== Caenorhabditis elegans mrpl-54 (Mitochondrial Ribosomal Protein, Large) ==

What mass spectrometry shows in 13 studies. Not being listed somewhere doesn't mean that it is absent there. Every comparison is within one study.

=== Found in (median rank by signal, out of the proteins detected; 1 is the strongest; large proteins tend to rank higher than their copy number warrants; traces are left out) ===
- whole organism: rank 1600 of 4500 (3 studies, 1200 to 1900)
- gonad: rank 1600 of 2500 (1 study)
- whole body: rank 2200 of 5100 (4 studies, 780 to 3000)
- young adult: rank 2200 of 5200 (2 studies, 1500 to 3000)
- whole animal: rank 2600 of 5000 (3 studies, 1400 to 3300)

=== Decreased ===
- day 5 vs day 1 of adulthood, wild type [whole adult C. elegans worms]: 2.1× (n=4)

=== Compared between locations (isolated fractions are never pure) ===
- gonad vs intestine, single-worm tissue [Caenorhabditis elegans]: 2.4× higher (n=6)